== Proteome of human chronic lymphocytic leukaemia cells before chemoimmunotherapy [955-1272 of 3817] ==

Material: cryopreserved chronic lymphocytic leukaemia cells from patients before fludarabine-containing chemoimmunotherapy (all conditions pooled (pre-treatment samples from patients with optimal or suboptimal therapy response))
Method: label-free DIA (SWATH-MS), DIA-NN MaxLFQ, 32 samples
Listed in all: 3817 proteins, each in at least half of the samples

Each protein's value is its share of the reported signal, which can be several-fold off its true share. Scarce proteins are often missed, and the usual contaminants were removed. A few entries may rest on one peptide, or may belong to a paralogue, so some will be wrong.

NUP93 [Q8N1F7]: 0.018%
CHMP1B [Q7LBR1]: 0.018%, found in 26 of 32
FKBP5 [Q13451]: 0.018%
ATP5PF [P18859]: 0.018%
LAMTOR3 [Q9UHA4]: 0.018%
GRB7 [Q14451]: 0.017%, found in 20 of 32
SNX9 [Q9Y5X1]: 0.017%
AP2A1 [O95782]: 0.017%
OXSR1 [O95747]: 0.017%
ARL8B [Q9NVJ2]: 0.017%
UBXN1 [Q04323]: 0.017%
PMM2 [O15305]: 0.017%
CTPS2 [Q9NRF8]: 0.017%
NFKB1 [P19838]: 0.017%
BPNT1 [O95861]: 0.017%
ACOT9 [Q9Y305]: 0.017%
SELENOH [Q8IZQ5]: 0.017%
RTN4 [Q9NQC3]: 0.017%
RANBP3 [Q9H6Z4]: 0.017%
STRN [O43815]: 0.017%
ADPRH [P54922]: 0.017%
HSDL2 [Q6YN16]: 0.017%
AIDA [Q96BJ3]: 0.017%
CRLF3 [Q8IUI8]: 0.017%
TOMM5 [Q8N4H5]: 0.017%
ACTL6A [O96019]: 0.017%
EML3 [Q32P44]: 0.017%
IRF3 [Q14653]: 0.017%, found in 31 of 32
DCTN3 [O75935]: 0.017%
SAFB2 [Q14151]: 0.017%
BTF3L4 [Q96K17]: 0.017%, found in 30 of 32
LRRC47 [Q8N1G4]: 0.017%
UBA6 [A0AVT1]: 0.017%
SPRYD4 [Q8WW59]: 0.017%
PDHA1 [P08559]: 0.017%
APOBEC3C [Q9NRW3]: 0.017%, found in 31 of 32
IKZF3 [Q9UKT9]: 0.017%
YARS1 [P54577]: 0.017%
MAPK3 [P27361]: 0.017%
SUCLA2 [Q9P2R7]: 0.017%
POGZ [Q7Z3K3]: 0.017%
MTREX [P42285]: 0.017%
KYAT3 [Q6YP21]: 0.017%
AP1G1 [O43747]: 0.017%
AGL [P35573]: 0.017%
STK10 [O94804]: 0.017%
GSDMD [P57764]: 0.017%
DOCK8 [Q8NF50]: 0.017%
PSIP1 [O75475]: 0.017%
RAD50 [Q92878]: 0.017%
PPCS [Q9HAB8]: 0.017%
SRSF11 [Q05519]: 0.016%
FASTKD5 [Q7L8L6]: 0.016%, found in 27 of 32
GTF2A2 [P52657]: 0.016%
ATAD3A [Q9NVI7]: 0.016%
PSMD1 [Q99460]: 0.016%
QTRT1 [Q9BXR0]: 0.016%
EMD [P50402]: 0.016%
POLR2L [P62875]: 0.016%
HYOU1 [Q9Y4L1]: 0.016%
RBBP7 [Q16576]: 0.016%
ISG20 [Q96AZ6]: 0.016%
CUL3 [Q13618]: 0.016%
ARGLU1 [Q9NWB6]: 0.016%
ADSL [P30566]: 0.016%
HIBCH [Q6NVY1]: 0.016%
PFDN1 [O60925]: 0.016%
DDRGK1 [Q96HY6]: 0.016%
PPIL1 [Q9Y3C6]: 0.016%
WDFY4 [Q6ZS81]: 0.016%
PGAM5 [Q96HS1]: 0.016%
PTPA [Q15257]: 0.016%, found in 31 of 32
ALDH18A1 [P54886]: 0.016%
RNPEP [Q9H4A4]: 0.016%
EXOSC6 [Q5RKV6]: 0.016%
ITPA [Q9BY32]: 0.016%
ENSA [O43768]: 0.016%
LETM1 [O95202]: 0.016%
PSMC1 [P62191]: 0.016%
BIN2 [Q9UBW5]: 0.016%
CPNE3 [O75131]: 0.016%
VPS13C [Q709C8]: 0.016%
PYGB [P11216]: 0.016%
ADD1 [P35611]: 0.016%, found in 30 of 32
WDR18 [Q9BV38]: 0.016%
OPA3 [Q9H6K4]: 0.016%
UPF1 [Q92900]: 0.016%
FABP3 [P05413]: 0.016%, found in 30 of 32
RRP9 [O43818]: 0.016%, found in 30 of 32
GNG2 [P59768]: 0.015%, found in 31 of 32
PDCD5 [O14737]: 0.015%
RPS9 [P46781]: 0.015%
VCL [P18206]: 0.015%
MZB1 [Q8WU39]: 0.015%, found in 30 of 32
OCIAD1 [Q9NX40]: 0.015%
COPG1 [Q9Y678]: 0.015%
HSPB1 [P04792]: 0.015%
PML [P29590]: 0.015%
NUBP1 [P53384]: 0.015%
PTPN7 [P35236]: 0.015%
NADK2 [Q4G0N4]: 0.015%
HTATSF1 [O43719]: 0.015%
RAB1B [Q9H0U4]: 0.015%
MSI2 [Q96DH6]: 0.015%
AIP [O00170]: 0.015%
CYCS [P99999]: 0.015%
SRM [P19623]: 0.015%, found in 31 of 32
PRPF31 [Q8WWY3]: 0.015%
PRPF40A [O75400]: 0.015%
PSMA7 [O14818]: 0.015%
HSPH1 [Q92598]: 0.015%
LPXN [O60711]: 0.015%, found in 31 of 32
RPL8 [P62917]: 0.015%
GCC2 [Q8IWJ2]: 0.015%
NUP37 [Q8NFH4]: 0.015%
ACO1 [P21399]: 0.015%
DBR1 [Q9UK59]: 0.015%
MRPL12 [P52815]: 0.015%
CDC5L [Q99459]: 0.015%
PFAS [O15067]: 0.015%
GMPPB [Q9Y5P6]: 0.015%
UBE2K [P61086]: 0.015%
HARS1 [P12081]: 0.015%, found in 31 of 32
CBR4 [Q8N4T8]: 0.015%
RBBP9 [O75884]: 0.015%, found in 31 of 32
LAMTOR5 [O43504]: 0.015%
TOLLIP [Q9H0E2]: 0.015%
UBE2O [Q9C0C9]: 0.015%, found in 30 of 32
ARPP19 [P56211]: 0.015%
RBMX [P38159]: 0.015%
PITRM1 [Q5JRX3]: 0.015%
PREP [P48147]: 0.015%
PPP6R1 [Q9UPN7]: 0.015%
NHP2 [Q9NX24]: 0.014%
BASP1 [P80723]: 0.014%, found in 31 of 32
GPSM3 [Q9Y4H4]: 0.014%
LYPLA2 [O95372]: 0.014%
PEPD [P12955]: 0.014%
RAB29 [O14966]: 0.014%
RPS6 [P62753]: 0.014%
DOCK11 [Q5JSL3]: 0.014%
ACAT2 [Q9BWD1]: 0.014%
HIBADH [P31937]: 0.014%
UBE2N [P61088]: 0.014%
PSMB6 [P28072]: 0.014%
RAB5C [P51148]: 0.014%
LMNA [P02545]: 0.014%, found in 31 of 32
TRAP1 [Q12931]: 0.014%
FHL1 [Q13642]: 0.014%, found in 31 of 32
ACSL1 [P33121]: 0.014%
DKC1 [O60832]: 0.014%
LYSMD2 [Q8IV50]: 0.014%
EXOSC4 [Q9NPD3]: 0.014%
THYN1 [Q9P016]: 0.014%
SNW1 [Q13573]: 0.014%
ATM [Q13315]: 0.014%
ABRAXAS2 [Q15018]: 0.014%
NAE1 [Q13564]: 0.014%
RFC5 [P40937]: 0.014%
MIEN1 [Q9BRT3]: 0.014%
CARS1 [P49589]: 0.014%
CD48 [P09326]: 0.014%, found in 31 of 32
COPB1 [P53618]: 0.014%
SF3B6 [Q9Y3B4]: 0.014%
HDHD3 [Q9BSH5]: 0.014%
THUMPD1 [Q9NXG2]: 0.014%
LRRC59 [Q96AG4]: 0.014%
DIAPH1 [O60610]: 0.014%
OAS2 [P29728]: 0.014%
APMAP [Q9HDC9]: 0.014%
DDX42 [Q86XP3]: 0.014%
SYMPK [Q92797]: 0.014%
PRKACA [P17612]: 0.014%
ACADS [P16219]: 0.014%
NAAA [Q02083]: 0.014%
PAX5 [Q02548]: 0.014%
RPL15 [P61313]: 0.014%
PRMT5 [O14744]: 0.014%
NCOA5 [Q9HCD5]: 0.014%
KARS1 [Q15046]: 0.014%
GPS1 [Q13098]: 0.014%
MCM5 [P33992]: 0.014%
RNMT [O43148]: 0.014%
USP47 [Q96K76]: 0.014%
FIS1 [Q9Y3D6]: 0.014%
EIF4E [P06730]: 0.014%
RAD1 [O60671]: 0.014%, found in 24 of 32
UBE2Z [Q9H832]: 0.014%
SMARCA2 [P51531]: 0.014%
DDX39A [O00148]: 0.013%
ATP5MK [Q96IX5]: 0.013%
CAB39 [Q9Y376]: 0.013%
SNX1 [Q13596]: 0.013%
WDR5 [P61964]: 0.013%
GCA [P28676]: 0.013%
MSH2 [P43246]: 0.013%
ENO2 [P09104]: 0.013%
EIF3H [O15372]: 0.013%
GFUS [Q13630]: 0.013%
EIF4B [P23588]: 0.013%, found in 31 of 32
SH3BGRL3 [Q9H299]: 0.013%, found in 31 of 32
CTSD [P07339]: 0.013%
ELMO1 [Q92556]: 0.013%
STRBP [Q96SI9]: 0.013%
DDAH2 [O95865]: 0.013%
HGS [O14964]: 0.013%
ATP6V1E1 [P36543]: 0.013%
RAB21 [Q9UL25]: 0.013%
RAE1 [P78406]: 0.013%
ALDH16A1 [Q8IZ83]: 0.013%
CHORDC1 [Q9UHD1]: 0.013%, found in 31 of 32
GLRX3 [O76003]: 0.013%
USP39 [Q53GS9]: 0.013%
NAA10 [P41227]: 0.013%
GNAS [Q5JWF2]: 0.013%
IPO5 [O00410]: 0.013%
MX2 [P20592]: 0.013%
TAP1 [Q03518]: 0.013%
ABCA7 [Q8IZY2]: 0.013%
IDH1 [O75874]: 0.013%
RDH11 [Q8TC12]: 0.013%
PCYOX1 [Q9UHG3]: 0.013%
PNPT1 [Q8TCS8]: 0.013%
SMARCC2 [Q8TAQ2]: 0.013%
BIN1 [O00499]: 0.013%
NUP133 [Q8WUM0]: 0.013%
RBM3 [P98179]: 0.013%
TRAF3IP3 [Q9Y228]: 0.013%
TNFAIP8 [O95379]: 0.013%
ARHGEF6 [Q15052]: 0.013%
DDX23 [Q9BUQ8]: 0.013%
WASHC3 [Q9Y3C0]: 0.013%
RAD23A [P54725]: 0.013%
ATP6V1B2 [P21281]: 0.013%
PDK3 [Q15120]: 0.013%
SSR4 [P51571]: 0.013%
PSPC1 [Q8WXF1]: 0.013%
EIF3M [Q7L2H7]: 0.013%
CA1 [P00915]: 0.013%
MIX23 [Q4VC31]: 0.013%
SEC22B [O75396]: 0.013%
HLA-DPB1 [P04440]: 0.013%, found in 29 of 32
NUP160 [Q12769]: 0.013%
NIT2 [Q9NQR4]: 0.013%
EDF1 [O60869]: 0.013%
TARS2 [Q9BW92]: 0.012%
RANGAP1 [P46060]: 0.012%
PAFAH1B1 [P43034]: 0.012%
CAST [P20810]: 0.012%
NCBP2 [P52298]: 0.012%
RIPOR1 [Q6ZS17]: 0.012%, found in 20 of 32
SFXN3 [Q9BWM7]: 0.012%
HUWE1 [Q7Z6Z7]: 0.012%
PTPN11 [Q06124]: 0.012%
PAXX [Q9BUH6]: 0.012%, found in 25 of 32
DMAC2L [Q99766]: 0.012%
EIF3B [P55884]: 0.012%
SEPHS2 [Q99611]: 0.012%
IPO7 [O95373]: 0.012%
IFI16 [Q16666]: 0.012%
RIC8A [Q9NPQ8]: 0.012%
SCFD1 [Q8WVM8]: 0.012%
NEK9 [Q8TD19]: 0.012%
THOC2 [Q8NI27]: 0.012%
RPL5 [P46777]: 0.012%
GM2A [P17900]: 0.012%, found in 30 of 32
NCBP1 [Q09161]: 0.012%, found in 24 of 32
UCHL5 [Q9Y5K5]: 0.012%
CD2AP [Q9Y5K6]: 0.012%
DNAJB11 [Q9UBS4]: 0.012%
HLA-DQA1 [P01909]: 0.012%, found in 29 of 32
DDI2 [Q5TDH0]: 0.012%
CHD4 [Q14839]: 0.012%
CCDC12 [Q8WUD4]: 0.012%
CARD11 [Q9BXL7]: 0.012%
ILKAP [Q9H0C8]: 0.012%
COPS8 [Q99627]: 0.012%
ARHGEF2 [Q92974]: 0.012%
HAAO [P46952]: 0.012%, found in 26 of 32
RHOG [P84095]: 0.012%
RIPOR2 [Q9Y4F9]: 0.012%
SUMF2 [Q8NBJ7]: 0.012%
FLI1 [Q01543]: 0.012%
SPCS3 [P61009]: 0.012%
PSMD2 [Q13200]: 0.012%
GNA13 [Q14344]: 0.012%
KDM1A [O60341]: 0.012%
EIF4G1 [Q04637]: 0.012%
TMOD3 [Q9NYL9]: 0.012%
POLR2D [O15514]: 0.012%
IGHM [P01871]: 0.012%, found in 28 of 32
NPC2 [P61916]: 0.012%
DNAJC9 [Q8WXX5]: 0.012%
DBT [P11182]: 0.012%
TYMP [P19971]: 0.012%
AGK [Q53H12]: 0.012%
IDH3B [O43837]: 0.012%
ADPGK [Q9BRR6]: 0.012%
TSFM [P43897]: 0.012%
ERAP1 [Q9NZ08]: 0.012%
ALDH4A1 [P30038]: 0.012%
SET [Q01105]: 0.012%
PELP1 [Q8IZL8]: 0.012%
COASY [Q13057]: 0.012%
PSMD6 [Q15008]: 0.012%
TIAL1 [Q01085]: 0.012%
ARL3 [P36405]: 0.012%
APBB1IP [Q7Z5R6]: 0.012%
HDAC1 [Q13547]: 0.012%
NUP98 [P52948]: 0.012%
PECAM1 [P16284]: 0.012%
MORC3 [Q14149]: 0.012%
ARPC3 [O15145]: 0.012%
AARS1 [P49588]: 0.012%
PMF1 [Q6P1K2]: 0.012%
COPS2 [P61201]: 0.012%
NDUFA13 [Q9P0J0]: 0.012%
FKBP3 [Q00688]: 0.012%